cyp-37a1 CYtochrome P450 family in Caenorhabditis elegans [Q9XVA6]

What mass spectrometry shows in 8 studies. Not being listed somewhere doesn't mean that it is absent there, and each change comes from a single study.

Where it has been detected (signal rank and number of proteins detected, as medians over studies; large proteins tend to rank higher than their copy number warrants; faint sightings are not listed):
  whole animal [#670 of 3300 (2 studies, 390 to 950)]
  intestine [#1100 of 2100 (1 study)]
  young adult [#2100 of 5400 (1 study)]
  whole organism [#2900 of 5300 (1 study)]

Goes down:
  day 6 vs day 0, wild type, in insoluble protein aggregates from Caenorhabditis elegans: 3.6x (n=3)
  added Sip1 vs no added chaperone, in soluble fraction of lysate from non-synchronized hsp-17 deletion Caenorhabditis elegans heated at 37 °C: 2.1x (n=4)
  cisplatin (300 ug/ml, 6 h) vs untreated, in 1-day-old adult Caenorhabditis elegans wild-type worms: 1.7x (n=4)

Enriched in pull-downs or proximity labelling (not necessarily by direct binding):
  SUTU-7::TurboID pull-down vs SEC-61.B TurboID control, in streptavidin pull-downs of biotinylated proteins from whole L4/young adult Caenorhabditis elegans MP3 strain: 3.6x (n=3)

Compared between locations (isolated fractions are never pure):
  gonad vs intestine, single-worm tissue, in Caenorhabditis elegans: quantified only in intestine, 1 worm (n=6)
  gonad vs intestine, tissue pooled from five worms, in Caenorhabditis elegans: quantified only in intestine, 5 worms (n=4)
  gonad vs intestine, in Caenorhabditis elegans: quantified only in intestine (n=3)